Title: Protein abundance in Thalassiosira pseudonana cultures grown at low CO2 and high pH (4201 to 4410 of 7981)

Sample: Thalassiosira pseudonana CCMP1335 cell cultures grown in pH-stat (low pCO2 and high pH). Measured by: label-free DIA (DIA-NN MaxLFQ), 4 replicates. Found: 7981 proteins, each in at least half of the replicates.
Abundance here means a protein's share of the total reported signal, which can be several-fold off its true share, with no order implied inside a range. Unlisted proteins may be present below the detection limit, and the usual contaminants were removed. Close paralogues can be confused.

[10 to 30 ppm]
• ACP3 (Acyl carrier protein)
• DPS1 (Dihydropteroate synthetase)
• HCD1 (3-hydroxyacyl-CoA dehydrogenase type II)
• PDT1 (Phospholipid:diacylglycerol acyltransferase)
• psb28 (Photosystem II reaction center Psb28 protein)
• PSB_1 (Proteasome subunit beta)
• SELB (Elongation factor Tu, chloroplastic)
• THAPSDRAFT_1000 (Uncharacterized protein)
• THAPSDRAFT_10115 (Uncharacterized protein)
• THAPSDRAFT_10383 (Uncharacterized protein)
• THAPSDRAFT_10595 (Histone chaperone RTT106/FACT complex subunit SPT16-like middle domain-containing protein)
• THAPSDRAFT_10635 (MOSC domain-containing protein)
• THAPSDRAFT_11146 (Amine oxidase domain-containing protein)
• THAPSDRAFT_11453 (Coenzyme Q-binding protein COQ10 START domain-containing protein)
• THAPSDRAFT_11664 (COG complex component COG2 C-terminal domain-containing protein)
• THAPSDRAFT_12091 (Beta-carotene isomerase D27-like C-terminal domain-containing protein)
• THAPSDRAFT_1268 (Putative zinc-finger domain-containing protein)
• THAPSDRAFT_1303 (Uncharacterized protein)
• THAPSDRAFT_14384 (RING-type E3 ubiquitin transferase)
• THAPSDRAFT_1557 (Uncharacterized protein)
• THAPSDRAFT_1595 (PDZ domain-containing protein)
• THAPSDRAFT_17031 (PI3K/PI4K catalytic domain-containing protein)
• THAPSDRAFT_18348 (Fe2OG dioxygenase domain-containing protein)
• THAPSDRAFT_2012 (Nickel/cobalt efflux system)
• THAPSDRAFT_20421 (RRM domain-containing protein)
• THAPSDRAFT_20587 (Uncharacterized protein)
• THAPSDRAFT_20746 (Uncharacterized protein)
• THAPSDRAFT_20816 (Branched-chain-amino-acid aminotransferase)
• THAPSDRAFT_20827 (Membrane transporter protein)
• THAPSDRAFT_20916 (Uncharacterized protein)
• THAPSDRAFT_20950 (AB hydrolase-1 domain-containing protein)
• THAPSDRAFT_21339 (RING-type domain-containing protein)
• THAPSDRAFT_21375 (Helicase-associated domain-containing protein)
• THAPSDRAFT_21452 (Phosphoglycerate mutase)
• THAPSDRAFT_21524 (Bifunctional lysine-specific demethylase and histidyl-hydroxylase)
• THAPSDRAFT_21539 (Uncharacterized protein)
• THAPSDRAFT_21676 (DUF2252 domain-containing protein)
• THAPSDRAFT_21677 (Uncharacterized protein)
• THAPSDRAFT_22272 (DUF5880 domain-containing protein)
• THAPSDRAFT_22443 (Uncharacterized protein)
• THAPSDRAFT_225 (Ribosome recycling factor domain-containing protein)
• THAPSDRAFT_22585 (Pentacotripeptide-repeat region of PRORP domain-containing protein)
• THAPSDRAFT_22685 (SAM-dependent methyltransferase TRM5/TYW2-type domain-containing protein)
• THAPSDRAFT_22844 (Choline transporter-like protein)
• THAPSDRAFT_22846 (Methyltransferase FkbM domain-containing protein)
• THAPSDRAFT_22940 (Uncharacterized protein)
• THAPSDRAFT_23000 (Uncharacterized protein)
• THAPSDRAFT_23074 (GYF domain-containing protein)
• THAPSDRAFT_23094 (MBD domain-containing protein)
• THAPSDRAFT_23273 (Uncharacterized protein)
• THAPSDRAFT_23311 (Vps53 N-terminal domain-containing protein)
• THAPSDRAFT_2332 (N(6)-L-threonylcarbamoyladenine synthase)
• THAPSDRAFT_2344 (Uncharacterized protein)
• THAPSDRAFT_23702 (Uncharacterized protein)
• THAPSDRAFT_23769 (ADP,ATP carrier protein)
• THAPSDRAFT_23819 (Uncharacterized protein)
• THAPSDRAFT_23835 (Uncharacterized protein)
• THAPSDRAFT_23890 (NAD-dependent epimerase/dehydratase domain-containing protein)
• THAPSDRAFT_23933 (Uncharacterized protein)
• THAPSDRAFT_24000 (UDENN domain-containing protein)
• THAPSDRAFT_24158 (FCP1 homology domain-containing protein)
• THAPSDRAFT_24172 (POPDC1-3 domain-containing protein)
• THAPSDRAFT_24180 (Uncharacterized protein)
• THAPSDRAFT_24617 (PDZ domain-containing protein)
• THAPSDRAFT_24719 (HMG box domain-containing protein)
• THAPSDRAFT_25072 (Uncharacterized protein)
• THAPSDRAFT_25206 (EF-hand domain-containing protein)
• THAPSDRAFT_2530 (Carbohydrate-binding module family 96 domain-containing protein)
• THAPSDRAFT_25593 (Uncharacterized protein)
• THAPSDRAFT_25604 (UBR-type domain-containing protein)
• THAPSDRAFT_25773 (Uncharacterized protein)
• THAPSDRAFT_25846 (Thioredoxin domain-containing protein)
• THAPSDRAFT_25853 (DUF4460 domain-containing protein)
• THAPSDRAFT_260799 (Mitochondrial inner membrane protease ATP23)
• THAPSDRAFT_261064 (Response regulatory domain-containing protein)
• THAPSDRAFT_261285 (HSP70 domain-containing protein)
• THAPSDRAFT_261476 (Lipoyl-binding domain-containing protein)
• THAPSDRAFT_262275 (Uncharacterized protein)
• THAPSDRAFT_262697 (Uncharacterized protein)
• THAPSDRAFT_262863 (Sorting nexin)
• THAPSDRAFT_263327 (MFS transporter)
• THAPSDRAFT_263456 (DUF938 domain-containing protein)
• THAPSDRAFT_263495 (polyribonucleotide nucleotidyltransferase)
• THAPSDRAFT_263538 (Serine aminopeptidase S33 domain-containing protein)
• THAPSDRAFT_263695 (Uncharacterized protein)
• THAPSDRAFT_263872 (Uncharacterized protein)
• THAPSDRAFT_264297 (AB hydrolase-1 domain-containing protein)
• THAPSDRAFT_264325 (Cytochrome P450)
• THAPSDRAFT_264896 (ABC transporter)
• THAPSDRAFT_268027 (tRNA (guanine(37)-N(1))-methyltransferase)
• THAPSDRAFT_269821 (Protein kinase domain-containing protein)
• THAPSDRAFT_270004 (Thioredoxin domain-containing protein)
• THAPSDRAFT_270013 (DNA-directed DNA polymerase family A palm domain-containing protein)
• THAPSDRAFT_270030 (HECT-type E3 ubiquitin transferase)
• THAPSDRAFT_270309 (Transaldolase)
• THAPSDRAFT_27220 (AB hydrolase-1 domain-containing protein)
• THAPSDRAFT_2769 (Mitochondrial carrier protein)
• THAPSDRAFT_2775 (Alanine:glyoxylate aminotransferase)
• THAPSDRAFT_3085 (EF-hand domain-containing protein)
• THAPSDRAFT_3092 (Potassium channel domain-containing protein)
• THAPSDRAFT_31052 (Uncharacterized protein)
• THAPSDRAFT_31437 (Peptidase M16 N-terminal domain-containing protein)
• THAPSDRAFT_31658 (Proteasome activator complex subunit 4 C-terminal domain-containing protein)
• THAPSDRAFT_31923 (Uncharacterized protein)
• THAPSDRAFT_32217 (MI domain-containing protein)
• THAPSDRAFT_32229 (MoaB/Mog domain-containing protein)
• THAPSDRAFT_32285 (CoA-binding domain-containing protein)
• THAPSDRAFT_33055 (Arogenate dehydrogenase)
• THAPSDRAFT_34702 (Trafficking protein particle complex subunit)
• THAPSDRAFT_34739 (NADH dehydrogenase [ubiquinone] 1 beta subcomplex subunit 7)
• THAPSDRAFT_3537 (Uncharacterized protein)
• THAPSDRAFT_3617 (START domain-containing protein)
• THAPSDRAFT_3622 (2-C-methyl-D-erythritol 4-phosphate cytidylyltransferase, chloroplastic)
• THAPSDRAFT_36246 (Serine/threonine-protein phosphatase)
• THAPSDRAFT_36419 (Rab-GAP TBC domain-containing protein)
• THAPSDRAFT_36605 (Fe-S metabolism associated domain-containing protein)
• THAPSDRAFT_3690 (Uncharacterized protein)
• THAPSDRAFT_36958 (Protein kinase domain-containing protein)
• THAPSDRAFT_37584 ((S)-ureidoglycine aminohydrolase cupin domain-containing protein)
• THAPSDRAFT_38510 (Phosphoribulokinase/uridine kinase domain-containing protein)
• THAPSDRAFT_4020 (Pirin N-terminal domain-containing protein)
• THAPSDRAFT_40817 (RING-type domain-containing protein)
• THAPSDRAFT_41216 (Electron transfer flavoprotein subunit alpha)
• THAPSDRAFT_4981 (Peptidase S54 rhomboid domain-containing protein)
• THAPSDRAFT_5595 (Leucine-rich repeat-containing N-terminal plant-type domain-containing protein)
• THAPSDRAFT_5636 (5-formyltetrahydrofolate cyclo-ligase)
• THAPSDRAFT_5689 (PDZ domain-containing protein)
• THAPSDRAFT_5898 (Nucleotide-diphospho-sugar transferase domain-containing protein)
• THAPSDRAFT_5952 (YqgE/AlgH family protein)
• THAPSDRAFT_6045 (Nicastrin)
• THAPSDRAFT_6052 (Nop domain-containing protein)
• THAPSDRAFT_6105 (Band 7 domain-containing protein)
• THAPSDRAFT_6370 (tRNA/rRNA methyltransferase SpoU type domain-containing protein)
• THAPSDRAFT_7516 (NADP-dependent oxidoreductase domain-containing protein)
• THAPSDRAFT_8336 (Uncharacterized protein)
• THAPSDRAFT_8636 (Uncharacterized protein)
• THAPSDRAFT_8784 (Uncharacterized protein)
• THAPSDRAFT_8872 (DUF1995 domain-containing protein)
• THAPSDRAFT_8937 (Uncharacterized protein)
• THAPSDRAFT_9052 (Transmembrane protein)
• THAPSDRAFT_9419 (Uncharacterized protein)
• THAPSDRAFT_9729 (VTT domain-containing protein)
• THAPSDRAFT_bd137 (Kinesin-like protein)
• THAPSDRAFT_bd1749 (Uncharacterized protein)
• THAPSDRAFT_bd392 (P-loop containing nucleoside triphosphate hydrolase protein)
• THAPSDRAFT_bd851 (Uncharacterized protein)
• THAPS_16743 (Peptidase M48 domain-containing protein)
• THAPS_23332 (Uncharacterized protein)
• THAPS_23336 (Srp40 C-terminal domain-containing protein)
• THAPS_23417 (Urea transporter)
• THAPS_23516 (SET domain-containing protein)
• THAPS_23524 (PH domain-containing protein)
• THAPS_23543 (DUF7495 domain-containing protein)
• THAPS_25330 (Inward rectifier potassium channel C-terminal domain-containing protein)
• THAPS_25353 (Uncharacterized protein)
• THAPS_25380 (CCR4-NOT transcription complex subunit 10)
• THAPS_25440 (Uncharacterized protein)
• THAPS_35310 (Kinesin motor domain-containing protein)
• THAPS_35328 (Dephospho-CoA kinase)
• THAPS_35410 (Transglutaminase-like domain-containing protein)
• THAPS_38051 (6-phosphofructo-2-kinase domain-containing protein)
• THAPS_6773 (Agouti domain-containing protein)
• THAPS_6784 (Uncharacterized protein)
• THAPS_6962 (Uncharacterized protein)
• THAPS_7092 (DOMON domain-containing protein)
• THAPS_7110 (Uncharacterized protein)
• THAPS_7192 (Uncharacterized protein)
• TopoII_2 (DNA topoisomerase 2)

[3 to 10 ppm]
• PEPCK (phosphoenolpyruvate carboxykinase (ATP))
• THAPSDRAFT_1077 (Uncharacterized protein)
• THAPSDRAFT_1155 (Uncharacterized protein)
• THAPSDRAFT_1672 (1-alkyl-2-acetylglycerophosphocholine esterase)
• THAPSDRAFT_20944 (Glycosyltransferase family 92 protein)
• THAPSDRAFT_21700 (CWF21 domain-containing protein)
• THAPSDRAFT_21843 (Golgin-84)
• THAPSDRAFT_21870 (Uncharacterized protein)
• THAPSDRAFT_21994 (RWD domain-containing protein)
• THAPSDRAFT_22095 (DUF726-domain-containing protein)
• THAPSDRAFT_22490 (Cytochrome b561 domain-containing protein)
• THAPSDRAFT_22568 (Rhodanese domain-containing protein)
• THAPSDRAFT_22593 (Uncharacterized protein)
• THAPSDRAFT_22758 (START domain-containing protein)
• THAPSDRAFT_22877 (MgtC/SapB/SrpB/YhiD N-terminal domain-containing protein)
• THAPSDRAFT_2390 (HTH myb-type domain-containing protein)
• THAPSDRAFT_2434 (Ion transport domain-containing protein)
• THAPSDRAFT_24431 (Sirohydrochlorin cobaltochelatase)
• THAPSDRAFT_24928 (Alcohol dehydrogenase iron-type/glycerol dehydrogenase GldA domain-containing protein)
• THAPSDRAFT_25498 (E3 ubiquitin ligase UBR4 C-terminal domain-containing protein)
• THAPSDRAFT_25810 (Protein arginine N-methyltransferase domain-containing protein)
• THAPSDRAFT_262487 (Uncharacterized protein)
• THAPSDRAFT_263987 (Thioredoxin domain-containing protein)
• THAPSDRAFT_264005 (GH16 domain-containing protein)
• THAPSDRAFT_267948 (Ubiquinone biosynthesis monooxgenase)
• THAPSDRAFT_269724 (protein-serine/threonine phosphatase)
• THAPSDRAFT_270359 (magnesium chelatase)
• THAPSDRAFT_27813 (Uncharacterized protein)
• THAPSDRAFT_3305 (Uncharacterized protein)
• THAPSDRAFT_35907 (Pre-mRNA-splicing factor 18)
• THAPSDRAFT_36476 (Uncharacterized protein)
• THAPSDRAFT_4229 (Uncharacterized protein)
• THAPSDRAFT_4821 (Uncharacterized protein)
• THAPSDRAFT_5788 (MBD domain-containing protein)
• THAPSDRAFT_6250 (Reductase)
• THAPSDRAFT_6452 (Uncharacterized protein)
• THAPSDRAFT_7594 (DUF6824 domain-containing protein)
• THAPSDRAFT_7627 (SPRY domain-containing protein)
• THAPSDRAFT_9002 (Phytoene synthase)
• THAPSDRAFT_937 (Methyltransferase FkbM domain-containing protein)
• THAPSDRAFT_9459 (Thioredoxin domain-containing protein)
• THAPSDRAFT_bd460 (tetrahydrofolate synthase)